COX1 (Cytochrome c oxidase subunit 1), Arabidopsis thaliana [P60620]

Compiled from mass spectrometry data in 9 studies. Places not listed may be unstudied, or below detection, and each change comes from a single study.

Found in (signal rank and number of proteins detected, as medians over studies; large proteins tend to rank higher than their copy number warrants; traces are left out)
- root — no. 1200 of 7600 (3 studies, 1100 to 1400)
- seedling — no. 2000 of 4900 (3 studies, 1900 to 2100)
- seed — no. 2600 of 7800 (1 study)
- shoot — no. 2800 of 6100 (2 studies, 2100 to 3600)

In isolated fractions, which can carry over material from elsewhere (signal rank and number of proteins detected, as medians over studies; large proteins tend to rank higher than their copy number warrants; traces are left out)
- root, plasma membrane — no. 1300 of 4800 (1 study)

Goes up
- nitrogen starvation vs control with nitrogen, in atg5 knockout, in Arabidopsis thaliana plants: 2.3-fold (n=4)
- nitrogen starvation vs control with nitrogen, in atg8 nine-gene mutant, in Arabidopsis thaliana plants: 1.6-fold (n=4)

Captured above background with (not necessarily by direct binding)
- CASP1-TurboID vs plasma membrane TurboID (SYP122), in streptavidin pull-downs from roots of Arabidopsis thaliana seedlings fed biotin: quantified only in CASP1-TurboID (n=3)